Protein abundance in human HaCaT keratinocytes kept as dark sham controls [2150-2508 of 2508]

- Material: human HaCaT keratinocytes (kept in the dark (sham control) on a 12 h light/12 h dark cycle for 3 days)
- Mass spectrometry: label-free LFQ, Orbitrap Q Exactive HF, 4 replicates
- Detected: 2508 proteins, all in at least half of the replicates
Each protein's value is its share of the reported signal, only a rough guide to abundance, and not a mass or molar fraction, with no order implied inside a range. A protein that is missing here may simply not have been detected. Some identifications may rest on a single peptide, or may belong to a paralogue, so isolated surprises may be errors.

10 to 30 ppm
Long-chain-fatty-acid--CoA ligase 4 (ACSL4) [O60488]; AP-3 complex subunit delta-1 (AP3D1) [O14617]; ADP-ribosylation factor-like protein 2 (ARL2) [P36404]; Ataxin-3 (ATXN3) [D3VVP8]; Chromobox protein homolog 1 (CBX1) [P83916]; Coiled-coil and C2 domain-containing protein 1A (CC2D1A) [Q6P1N0]; Major centromere autoantigen B (CENPB) [P07199]; Centrosomal protein of 170 kDa (CEP170) [Q5SW79]; Peroxisomal carnitine O-octanoyltransferase (CROT) [Q9UKG9]; Cartilage-associated protein (CRTAP) [O75718]; Cleavage stimulation factor subunit 2 tau variant (CSTF2T) [Q9H0L4]; Disco-interacting protein 2 homolog B (DIP2B) [Q9P265]; Dynein axonemal assembly factor 10 (DNAAF10) [Q96MX6]; Mitochondrial import inner membrane translocase subunit TIM14 (DNAJC19) [Q96DA6]; DnaJ homolog subfamily C member 2 (DNAJC2) [Q99543]; DnaJ homolog subfamily C member 9 (DNAJC9) [Q8WXX5]; ERI1 exoribonuclease 3 (ERI3) [O43414]; Exosome complex component RRP45 (EXOSC9) [Q06265]; Guanine nucleotide-binding protein subunit alpha-11 (GNA11) [P29992]; GRIP1-associated protein 1 (GRIPAP1) [Q4V328]; Lysine-specific histone demethylase 1A (KDM1A) [O60341]; Alpha-2-macroglobulin receptor-associated protein (LRPAP1) [P30533].
m-AAA protease-interacting protein 1, mitochondrial (MAIP1) [Q8WWC4]; Large ribosomal subunit protein mL37 (MRPL37) [Q9BZE1]; Large ribosomal subunit protein bL9m (MRPL9) [Q9BYD2]; Large ribosomal subunit protein mL66 (MRPS18A) [Q9NVS2]; Condensin complex subunit 1 (NCAPD2) [Q15021]; Condensin complex subunit 2 (NCAPH) [Q15003]; E3 ubiquitin-protein ligase NEDD4-like (NEDD4L) [Q96PU5]; MKI67 FHA domain-interacting nucleolar phosphoprotein (NIFK) [Q9BYG3]; NPC intracellular cholesterol transporter 1 (NPC1) [O15118]; Nardilysin (NRDC) [O43847]; Proteasomal ATPase-associated factor 1 (PAAF1) [Q9BRP4]; Pyruvate dehydrogenase protein X component, mitochondrial (PDHX) [O00330]; DNA polymerase epsilon subunit 3 (POLE3) [Q9NRF9]; Periphilin 1 (PPHLN1) [F8W0Q9]; cAMP-dependent protein kinase type I-alpha regulatory subunit (PRKAR1A) [P10644]; Interferon-inducible double-stranded RNA-dependent protein kinase activator A (PRKRA) [O75569]; N-acetyltaurine hydrolase (PTER) [Q96BW5]; PTGFRN protein (PTGFRN) [Q4QQP8]; Ras-related C3 botulinum toxin substrate 2 (RAC2) [P15153]; Ribonucleoprotein PTB-binding 1 (RAVER1) [Q8IY67]; E3 ubiquitin-protein ligase RBBP6 (RBBP6) [Q7Z6E9]; RNA-binding protein 27 (RBM27) [Q9P2N5].
RNA-binding protein 42 (RBM42) [Q9BTD8]; RNA exonuclease 4 (REXO4) [Q9GZR2]; Ras-related GTP-binding protein A (RRAGA/RRAGB) [Q7L523]; Ribonucleoside-diphosphate reductase large subunit (RRM1) [P23921]; Protein SETSIP (SETSIP) [P0DME0]; Sorting nexin-27 (SNX27) [Q96L92]; Serine/threonine-protein kinase 26 (STK26) [Q9P289]; DNA topoisomerase 2-beta (TOP2B/TOP2A) [Q02880]; TOX high mobility group box family member 4 (TOX4) [O94842]; Transformer-2 protein homolog alpha (TRA2A) [Q13595]; Ubiquitin domain-containing protein UBFD1 (UBFD1) [O14562]; Ubiquitin-like protein 4A (UBL4A) [P11441]; Regulator of nonsense transcripts 2 (UPF2) [Q9HAU5]; U3 small nucleolar RNA-associated protein 15 homolog (UTP15) [Q8TED0]; Vacuolar protein sorting-associated protein 16 homolog (VPS16) [Q9H269].

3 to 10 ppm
4-aminobutyrate aminotransferase, mitochondrial (ABAT) [P80404]; 3-ketoacyl-CoA thiolase, peroxisomal (ACAA1) [P09110]; Short/branched chain specific acyl-CoA dehydrogenase, mitochondrial (ACADSB) [P45954]; Cytoplasmic aconitate hydratase (ACO1) [P21399]; Medium-chain acyl-CoA ligase ACSF2, mitochondrial (ACSF2) [Q96CM8]; Actin-related protein 5 (ACTR5) [Q9H9F9]; Acylphosphatase-1 (ACYP1) [P07311]; Acireductone dioxygenase (ADI1) [Q9BV57]; Protein argonaute-3 (AGO3) [Q9H9G7]; A-kinase anchor protein 8-like (AKAP8L) [Q9ULX6]; A-kinase anchor protein 9 (AKAP9) [Q99996]; Alpha-1,3/1,6-mannosyltransferase ALG2 (ALG2) [Q9H553]; ADP-ribosylation factor-like protein 1 (ARL1) [P40616]; Arrestin domain-containing protein 1 (ARRDC1) [Q8N5I2]; Activating signal cointegrator 1 complex subunit 3 (ASCC3) [Q8N3C0]; Set1/Ash2 histone methyltransferase complex subunit ASH2 (ASH2L) [Q9UBL3]; Outer mitochondrial transmembrane helix translocase (ATAD1) [Q8NBU5]; Atlastin-2 (ATL2) [Q8NHH9]; Atlastin-3 (ATL3) [Q6DD88].
Copper transport protein ATOX1 (ATOX1) [O00244]; ATP synthase F(0) complex subunit e, mitochondrial (ATP5ME) [P56385]; ATP synthase F(0) complex subunit j, mitochondrial (ATP5MJ) [P56378]; Transcriptional regulator ATRX (ATRX) [P46100]; Ataxin-10 (ATXN10) [Q9UBB4]; Ataxin-2 (ATXN2) [Q99700]; 17-beta-hydroxysteroid dehydrogenase 4 (B4DI68); BRISC and BRCA1-A complex member 2 (BABAM2) [Q9NXR7]; Breast cancer anti-estrogen resistance protein 1 (BCAR1) [P56945]; 2-oxoisovalerate dehydrogenase subunit alpha, mitochondrial (BCKDHA) [P12694]; Bystin (BYSL) [Q13895]; Uncharacterized protein C11orf98 (C11orf98) [E9PRG8]; Calpain small subunit 2 (CAPNS2) [Q96L46]; Calcium-regulated heat-stable protein 1 (CARHSP1) [Q9Y2V2]; 3-oxoacyl-[acyl-carrier-protein] reductase (CBR4) [Q8N4T8]; Coiled-coil domain-containing protein 25 (CCDC25) [Q86WR0]; Coiled-coil domain-containing protein 43 (CCDC43) [Q96MW1]; Coiled-coil domain-containing protein 93 (CCDC93) [Q567U6]; Copper chaperone for superoxide dismutase (CCS) [O14618].
Cell division cycle protein 16 homolog (CDC16) [Q13042]; Parafibromin (CDC73) [Q6P1J9]; Cadherin-3 (CDH3) [P22223]; Cyclin-dependent kinase 9 (CDK9) [P50750]; Craniofacial development protein 1 (CFDP1) [Q9UEE9]; Charged multivesicular body protein 2a (CHMP2A) [O43633]; Charged multivesicular body protein 4a (CHMP4A) [Q9BY43]; ATP-dependent Clp protease proteolytic subunit, mitochondrial (CLPP) [Q16740]; Protein CMSS1 (CMSS1) [Q9BQ75]; CCR4-NOT transcription complex subunit 3 (CNOT3) [O75175]; COMM domain-containing protein 2 (COMMD2) [Q86X83]; COMM domain-containing protein 9 (COMMD9) [Q9P000]; COP9 signalosome complex subunit 7a (COPS7A) [Q9UBW8]; Cytochrome c oxidase assembly protein COX20, mitochondrial (COX20) [Q5RI15]; Cleavage and polyadenylation specificity factor subunit 3 (CPSF3) [Q9UKF6]; Cysteine and glycine-rich protein 2 (CSRP2) [Q16527]; RNA polymerase-associated protein CTR9 homolog (CTR9) [Q6PD62]; Cullin-1 (CUL1) [Q13616]; Cullin-5 (CUL5) [Q93034].
Protein CUSTOS (CUSTOS) [Q96C57]; CWF19-like protein 1 (CWF19L1) [Q69YN2]; Cytochrome P450 2S1 (CYP2S1) [Q96SQ9]; CYFIP-related Rac1 interactor B (CYRIB) [Q9NUQ9]; CXXC motif containing zinc binding protein (CZIB) [Q9NWV4]; Death-associated protein 1 (DAP) [P51397]; Small ribosomal subunit protein mS29 (DAP3) [P51398]; Drebrin (DBN1) [Q16643]; Lariat debranching enzyme (DBR1) [Q9UK59]; DDB1- and CUL4-associated factor 7 (DCAF7) [P61962]; Protein DDI1 homolog 2 (DDI2) [Q5TDH0]; ATP-dependent RNA helicase DDX24 (DDX24) [Q9GZR7]; Derlin-1 (DERL1) [Q9BUN8]; Decreased expression in renal and prostate cancer protein (DERPC) [P0CG12]; Dihydroorotate dehydrogenase (quinone), mitochondrial (DHODH) [Q02127]; ATP-dependent DNA/RNA helicase DHX36 (DHX36) [Q9H2U1]; DnaJ homolog subfamily B member 12 (DNAJB12) [Q9NXW2]; DnaJ homolog subfamily C member 13 (DNAJC13) [O75165]; DnaJ homolog subfamily C member 3 (DNAJC3) [Q13217].
Dedicator of cytokinesis protein 7 (DOCK7) [Q96N67]; Deoxyhypusine hydroxylase (DOHH) [Q9BU89]; Zinc finger protein ubi-d4 (DPF2) [Q92785]; Dipeptidyl peptidase 9 (DPP9) [Q86TI2]; Developmentally-regulated GTP-binding protein 2 (DRG2) [P55039]; Segment polarity protein dishevelled homolog DVL-2 (DVL2) [O14641]; Dynein light chain 2, cytoplasmic (DYNLL2) [Q96FJ2]; Ethylmalonyl-CoA decarboxylase (ECHDC1) [Q9NTX5]; Selenocysteine-specific elongation factor (EEFSEC) [P57772]; Translation initiation factor eIF2B subunit delta (EIF2B4) [Q9UI10]; Engulfment and cell motility protein 3 (ELMO3) [Q96BJ8]; Very long chain fatty acid elongase 1 (ELOVL1) [Q9BW60]; Endonuclease G, mitochondrial (ENDOG) [Q14249]; Epidermal growth factor receptor substrate 15 (EPS15) [P42566]; Exocyst complex component 4 (EXOC4) [Q96A65]; Exosome complex component RRP4 (EXOSC2) [Q13868]; Exosome complex component RRP42 (EXOSC7) [Q15024]; Protein NOXP20 (FAM114A1) [Q8IWE2]; Protein FAM3C (FAM3C) [Q92520].
Formin-binding protein 4 (FNBP4) [Q8N3X1]; RNA-binding protein FXR2 (FXR2) [P51116]; Large ribosomal subunit protein mL64 (GADD45GIP1) [Q8TAE8]; Transcriptional repressor p66-alpha (GATAD2A) [Q86YP4]; Glutamine amidotransferase-like class 1 domain-containing protein 1 (GATD1) [Q8NB37]; Glutaryl-CoA dehydrogenase, mitochondrial (GCDH) [Q92947]; Golgi to ER traffic protein 4 homolog (GET4) [Q7L5D6]; Alpha-galactosidase A (GLA) [P06280]; Glycolipid transfer protein (GLTP) [Q9NZD2]; Guanine nucleotide-binding protein subunit beta-like protein 1 (GNB1L) [Q9BYB4]; Golgin subfamily A member 1 (GOLGA1) [Q92805]; Golgi SNAP receptor complex member 2 (GOSR2) [O14653]; GPALPP motifs-containing protein 1 (GPALPP1) [Q8IXQ4]; G patch domain-containing protein 8 (GPATCH8) [Q9UKJ3]; Glutamate-rich WD repeat-containing protein 1 (GRWD1) [Q9BQ67]; Transcription initiation factor IIE subunit beta (GTF2E2) [P29084]; Very-long-chain (3R)-3-hydroxyacyl-CoA dehydratase 3 (HACD3) [Q9P035]; Haloacid dehalogenase-like hydrolase domain-containing protein 2 (HDHD2) [Q9H0R4]; Heme-binding protein 1 (HEBP1) [Q9NRV9].
HLA class I histocompatibility antigen, A alpha chain (HLA-A) [P04439]; Abasic site processing protein HMCES (HMCES) [Q96FZ2]; Heat shock 70 kDa protein 14 (HSPA14) [Q0VDF9]; Hsp70-binding protein 1 (HSPBP1) [Q9NZL4]; Interferon-induced 35 kDa protein (IFI35) [P80217]; Inosine-5'-monophosphate dehydrogenase 1 (IMPDH1) [P20839]; Integrator complex subunit 13 (INTS13) [Q9NVM9]; Immunity-related GTPase family Q protein (IRGQ) [Q8WZA9]; Inositol-3-phosphate synthase 1 (ISYNA1) [Q9NPH2]; Lysine-specific demethylase 3B (KDM3B) [Q7LBC6]; Kinesin-like protein KIF1C (KIF1C) [O43896]; Importin subunit alpha-1 (KPNA2) [P52292]; Laminin subunit alpha-5 (LAMA5) [O15230]; Ragulator complex protein LAMTOR1 (LAMTOR1) [Q6IAA8]; LanC-like protein 2 (LANCL2) [Q9NS86]; La-related protein 7 (LARP7) [Q4G0J3]; LEM domain-containing protein 2 (LEMD2) [Q8NC56]; Latexin (LXN) [Q9BS40]; Mitogen-activated protein kinase 14 (MAPK14) [Q16539].
Mitogen-activated protein kinase 3 (MAPK3) [P27361]; MAP kinase-activated protein kinase 3 (MAPKAPK3) [Q16644]; Methylcrotonoyl-CoA carboxylase subunit alpha, mitochondrial (MCCC1) [Q96RQ3]; Mediator of RNA polymerase II transcription subunit 15 (MED15) [Q96RN5]; Mediator of RNA polymerase II transcription subunit 29 (MED29) [Q9NX70]; Mitochondrial genome maintenance exonuclease 1 (MGME1) [Q9BQP7]; Corrinoid adenosyltransferase MMAB (MMAB) [Q96EY8]; Helicase MOV-10 (MOV10) [Q9HCE1]; MAGUK p55 subfamily member 7 (MPP7) [Q5T2T1]; Large ribosomal subunit protein bL28m (MRPL28) [Q13084]; Large ribosomal subunit protein bL32m (MRPL32) [Q9BYC8]; Large ribosomal subunit protein mL39 (MRPL39) [Q9NYK5]; Large ribosomal subunit protein mL48 (MRPL48) [Q96GC5]; Large ribosomal subunit protein mL50 (MRPL50) [Q8N5N7]; Large ribosomal subunit protein mL53 (MRPL53) [Q96EL3]; Small ribosomal subunit protein mS40 (MRPS18B) [Q9Y676]; Small ribosomal subunit protein uS2m (MRPS2) [Q9Y399]; Small ribosomal subunit protein mS34 (MRPS34) [P82930]; Small ribosomal subunit protein mS35 (MRPS35) [P82673].
Small ribosomal subunit protein uS5m (MRPS5) [P82675]; Small ribosomal subunit protein uS7m (MRPS7) [Q9Y2R9]; Myeloid differentiation primary response protein MyD88 (MYD88) [Q99836]; ATP-dependent (S)-NAD(P)H-hydrate dehydratase (NAXD) [Q8IW45]; Nuclear cap-binding protein subunit 2 (NCBP2) [P52298]; BOS complex subunit NCLN (NCLN) [Q969V3]; NADH dehydrogenase [ubiquinone] 1 alpha subcomplex assembly factor 4 (NDUFAF4) [Q9P032]; NADH dehydrogenase [ubiquinone] iron-sulfur protein 4, mitochondrial (NDUFS4) [O43181]; NADH dehydrogenase [ubiquinone] flavoprotein 2, mitochondrial (NDUFV2) [P19404]; Ubiquitin-like protein NEDD8 (NEDD8) [Q15843]; Neudesin (NENF) [Q9UMX5]; Nicotinamide riboside kinase 1 (NMRK1) [Q9NWW6]; Nucleolar complex protein 4 homolog (NOC4L) [Q9BVI4]; Polynucleotide 5'-hydroxyl-kinase NOL9 (NOL9) [Q5SY16]; GTPase NRas (NRAS/HRAS) [P01111]; 5'-nucleotidase (NT5E) [P21589]; NudC domain-containing protein 1 (NUDCD1) [Q96RS6]; 2'-5'-oligoadenylate synthase 3 (OAS3) [Q9Y6K5]; 2'-5'-oligoadenylate synthase-like protein (OASL) [Q15646].
OCIA domain-containing protein 2 (OCIAD2) [Q56VL3]; UDP-N-acetylglucosamine--peptide N-acetylglucosaminyltransferase 110 kDa subunit (OGT) [O15294]; tRNA N6-adenosine threonylcarbamoyltransferase (OSGEP) [Q9NPF4]; Mitochondrial inner membrane protein OXA1L (OXA1L) [Q15070]; Protein PBDC1 (PBDC1) [Q9BVG4]; Protein polybromo-1 (PBRM1) [Q86U86]; PCI domain-containing protein 2 (PCID2) [Q5JVF3]; Peptide deformylase, mitochondrial (PDF) [Q9HBH1]; [Pyruvate dehydrogenase [acetyl-transferring]]-phosphatase 1, mitochondrial (PDP1) [Q9P0J1]; Pyruvate dehydrogenase phosphatase regulatory subunit, mitochondrial (PDPR) [Q8NCN5]; Xaa-Pro dipeptidase (PEPD) [P12955]; Phosphorylated adapter RNA export protein (PHAX) [Q9H814]; Phosphatidylinositol 4-kinase type 2-alpha (PI4K2A) [Q9BTU6]; Phosphatidylinositol 4-phosphate 3-kinase C2 domain-containing subunit alpha (PIK3C2A) [O00443]; Serine/threonine-protein kinase N2 (PKN2) [Q16513]; 5'-3' exonuclease PLD3 (PLD3) [Q8IV08]; Procollagen-lysine,2-oxoglutarate 5-dioxygenase 1 (PLOD1) [Q02809]; Phosphomevalonate kinase (PMVK) [Q15126]; DNA polymerase delta catalytic subunit (POLD1) [P28340].
DNA-directed RNA polymerases I and III subunit RPAC2 (POLR1D) [A0A0R4J2F3]; DNA-directed RNA polymerase II subunit RPB9 (POLR2I) [P36954]; Amidophosphoribosyltransferase (PPAT) [Q06203]; Peptidyl-prolyl cis-trans isomerase G (PPIG) [Q13427]; Protein phosphatase 1 regulatory subunit 3D (PPP1R3D) [O95685]; Serine/threonine-protein phosphatase 2A catalytic subunit alpha isoform (PPP2CA) [P67775]; Serine/threonine-protein kinase PRP4 homolog (PRP4K) [Q13523]; Protein PRRC1 (PRRC1) [Q96M27]; Protein PRRC2B (PRRC2B) [Q5JSZ5]; PSME3-interacting protein (PSME3IP1) [Q9GZU8]; Proteasome assembly chaperone 1 (PSMG1) [O95456]; Proline-serine-threonine phosphatase-interacting protein 2 (PSTPIP2) [Q9H939]; Tyrosine-protein phosphatase non-receptor type 12 (PTPN12) [Q05209]; Rab11 family-interacting protein 1 (RAB11FIP1) [Q6WKZ4]; Ras-related protein Rab-18 (RAB18) [Q9NP72]; Ras-related protein Rab-35 (RAB35) [Q15286]; Ras-related protein Rab-8A (RAB8A) [P61006]; Rab GTPase-binding effector protein 2 (RABEP2) [Q9H5N1]; Guanine nucleotide exchange factor MSS4 (RABIF) [P47224].
RNA guanine-N7 methyltransferase activating subunit (RAMAC) [Q9BTL3]; Ran-binding protein 10 (RANBP10) [Q6VN20]; RNA-binding protein 7 (RBM7) [Q9Y580]; Retinol dehydrogenase 11 (RDH11) [Q8TC12]; Mitochondrial Rho GTPase 2 (RHOT2) [Q8IXI1]; Ras and Rab interactor 1 (RIN1) [Q13671]; E3 ubiquitin-protein ligase RING1 (RING1) [Q06587]; E3 ubiquitin-protein ligase RNF113A (RNF113A) [O15541]; E3 ubiquitin-protein ligase RNF114 (RNF114) [Q9Y508]; Protein XRP2 (RP2) [O75695]; Replication protein A 14 kDa subunit (RPA3) [P35244]; Ribonuclease P protein subunit p30 (RPP30) [P78346]; Regulation of nuclear pre-mRNA domain-containing protein 1A (RPRD1A) [Q96P16]; Probable ribosome biogenesis protein RLP24 (RSL24D1) [Q9UHA3]; Sorting and assembly machinery component 50 homolog (SAMM50) [Q9Y512]; Splicing factor, arginine/serine-rich 19 (SCAF1) [Q9H7N4]; Signal peptidase complex catalytic subunit SEC11A (SEC11A) [P67812]; Translocation protein SEC63 homolog (SEC63) [Q9UGP8]; Sentrin-specific protease 3 (SENP3) [Q9H4L4].
Endophilin-B1 (SH3GLB1) [Q9Y371]; Leucine-rich repeat protein SHOC-2 (SHOC2) [Q9UQ13]; Solute carrier family 2, facilitated glucose transporter member 1 (SLC2A1) [P11166]; Protein-lysine N-trimethyltransferase SMYD5 (SMYD5) [Q6GMV2]; SNARE-associated protein Snapin (SNAPIN) [O95295]; Ankyrin repeat domain-containing protein SOWAHC (SOWAHC) [Q53LP3]; Signal peptidase complex subunit 1 (SPCS1) [Q9Y6A9]; Cytospin-B (SPECC1) [Q5M775]; 28S rRNA (uridine-N(3))-methyltransferase (SPOUT1) [Q5T280]; Proto-oncogene tyrosine-protein kinase Src (SRC) [P12931]; Splicing regulatory glutamine/lysine-rich protein 1 (SREK1) [Q8WXA9]; Suppressor of tumorigenicity 14 protein (ST14) [Q9Y5Y6]; Serine/threonine-protein kinase 10 (STK10) [O94804]; Stonin-1 (STON1) [Q9Y6Q2]; Syntaxin-17 (STX17) [P56962]; Syntaxin-binding protein 2 (STXBP2) [Q15833]; Synaptogyrin-2 (SYNGR2) [O43760]; Tubulin-specific chaperone C (TBCC) [Q15814]; Testis-expressed protein 10 (TEX10) [Q9NXF1].
Transmembrane 9 superfamily member 4 (TM9SF4) [Q92544]; E3 ubiquitin-protein ligase TRIM32 (TRIM32) [Q13049]; TRIO and F-actin-binding protein (TRIOBP) [Q9H2D6]; Cdc42-interacting protein 4 (TRIP10) [Q15642]; Tetratricopeptide repeat protein 9C (TTC9C) [Q8N5M4]; Tubulin beta-6 chain (TUBB6) [Q9BUF5]; Twinfilin-2 (TWF2) [Q6IBS0]; Thioredoxin, mitochondrial (TXN2) [Q99757]; Thioredoxin reductase 1, cytoplasmic (TXNRD1) [Q16881]; Thioredoxin reductase 2, mitochondrial (TXNRD2) [Q9NNW7]; Ubiquitin-associated domain-containing protein 1 (UBAC1) [Q9BSL1]; Ubiquitin-conjugating enzyme E2 D1 (UBE2D1/UBE2D4) [P51668]; Ubiquitin-like domain-containing CTD phosphatase 1 (UBLCP1) [Q8WVY7]; UBX domain-containing protein 4 (UBXN4) [Q92575]; Ubiquinol-cytochrome c reductase complex assembly factor 2 (UQCC2) [Q9BRT2]; Ubiquitin carboxyl-terminal hydrolase 15 (USP15) [Q9Y4E8]; Intermembrane lipid transfer protein VPS13C (VPS13C) [Q709C8]; Vacuolar protein sorting-associated protein 41 homolog (VPS41) [P49754]; Protein Wiz (WIZ) [O95785].
Serine/threonine-protein kinase WNK1 (WNK1) [Q9H4A3]; Exportin-T (XPOT) [O43592]; Zinc finger CCCH domain-containing protein 6 (ZC3H6) [P61129]; CAAX prenyl protease 1 homolog (ZMPSTE24) [O75844].

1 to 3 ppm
Multidrug resistance-associated protein 1 (ABCC1) [P33527]; AF4/FMR2 family member 4 (AFF4) [Q9UHB7]; Aprataxin (APTX) [Q7Z2E3]; CDKN2A-interacting protein (CDKN2AIP) [Q9NXV6]; Chromodomain-helicase-DNA-binding protein 1-like (CHD1L) [Q86WJ1]; CCR4-NOT transcription complex subunit 9 (CNOT9) [Q92600]; COMM domain-containing protein 6 (COMMD6) [Q7Z4G1]; Endoribonuclease Dicer (DICER1) [Q9UPY3]; ATP synthase subunit s, mitochondrial (DMAC2L) [Q99766]; Gigaxonin (GAN) [Q9H2C0]; KH homology domain-containing protein 4 (KHDC4) [Q7Z7F0]; Kinesin-like protein KIF3A (KIF3A) [Q9Y496]; Protein misato homolog 1 (MSTO1) [Q9BUK6]; Unconventional myosin-Id (MYO1D) [O94832]; NADH dehydrogenase [ubiquinone] 1 alpha subcomplex assembly factor 3 (NDUFAF3) [Q9BU61]; Protein odr-4 homolog (ODR4) [Q5SWX8]; Protoporphyrinogen oxidase (PPOX) [P50336].
Tyrosine-protein phosphatase non-receptor type 6 (PTPN6) [P29350]; mRNA cap guanine-N(7) methyltransferase (RNMT) [O43148]; Actin-histidine N-methyltransferase (SETD3) [Q86TU7]; Splicing factor, suppressor of white-apricot homolog (SFSWAP) [Q12872]; Solute carrier family 12 member 4 (SLC12A4/SLC12A6) [Q9UP95]; Double-stranded RNA-binding protein Staufen homolog 2 (STAU2) [E7EVI1]; DNA topoisomerase 1 (TOP1) [P11387]; DNA topoisomerase 3-beta-1 (TOP3B) [O95985]; Ubiquilin-2 (UBQLN2) [Q9UHD9]; E3 ubiquitin-protein ligase UBR5 (UBR5) [O95071]; Telomerase Cajal body protein 1 (WRAP53) [Q9BUR4].

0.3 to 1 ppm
Ribosome biogenesis protein SLX9 homolog (SLX9) [Q9NSI2].

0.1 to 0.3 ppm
CLIP-associating protein 2 (CLASP2) [O75122].